Plasmodium falciparum PF3D7_1329100, Myosin F, putative [Q8IE50]

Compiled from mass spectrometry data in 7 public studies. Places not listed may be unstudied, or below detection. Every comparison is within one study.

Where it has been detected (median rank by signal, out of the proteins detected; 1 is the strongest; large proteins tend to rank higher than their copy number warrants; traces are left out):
• cultured cells: #740 of 3800 (2 studies, 530 to 960)
• gametocytes: #1000 of 4300 (1 study)
• asexual blood stage (Plasmodium falciparum with Homo sapiens): #1200 of 5900 (1 study)
• cultured cells (Plasmodium falciparum with Homo sapiens): #1100 of 2500 (1 study)
• stage V gametocytes: #1500 of 2300 (1 study)

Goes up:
• GID2 knockout vs wild type [Plasmodium falciparum parasites in cultured human red blood cells, whole cell lysate]: 1.6-fold (n=5)

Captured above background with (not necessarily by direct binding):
• rapalog-induced miniTurbo recruitment to PfVAP vs no rapalog [streptavidin pull-downs from Plasmodium falciparum 3D7 blood-stage parasites expressing 2xFKBP-PfVAP and FRB-miniTurbo]: 4.6-fold (n=3)
• PhIL1-BirA-GFP with biotin vs wild-type 3D7 with biotin [streptavidin pull-downs from Plasmodium falciparum PfPhIL1-BirA-GFP blood-stage parasites vs streptavidin pull-downs from Plasmodium falciparum 3D7 blood-stage parasites]: 2.1-fold (n=2)